N-acetylgalactosamine-6-sulfatase (GALNS), Macaca mulatta

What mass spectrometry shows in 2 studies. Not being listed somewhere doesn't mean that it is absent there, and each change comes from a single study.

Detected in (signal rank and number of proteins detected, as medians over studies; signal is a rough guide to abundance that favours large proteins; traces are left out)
• pituitary gland	#1400 of 7200 (1 study)
• seminal plasma	#790 of 1600 (1 study)
• thyroid gland	#1700 of 5000 (1 study)
• adrenal gland	#2100 of 7100 (1 study)
• kidney	#2100 of 5900 (1 study)
• spleen	#2500 of 6400 (1 study)
• cecum	#3200 of 6500 (1 study)
• ovary	#2700 of 4400 (1 study)
• hypothalamus	#3200 of 6100 (1 study)
• skin of back	#3400 of 5300 (1 study)
• lung	#4000 of 6200 (1 study)
• fallopian tube	#4100 of 6400 (1 study)
• frontal pole	#4100 of 6000 (1 study)
• thymus	#4700 of 6800 (1 study)